Title: PC 16:1_17:0

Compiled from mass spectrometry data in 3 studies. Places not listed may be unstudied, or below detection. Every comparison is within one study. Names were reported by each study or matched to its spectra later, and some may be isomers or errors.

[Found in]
• tongue (Homo sapiens) | 1 study
• dedifferentiated liposarcoma cells (Homo sapiens) | 1 study
• cultured cells (Mycoplasma mycoides) | 1 study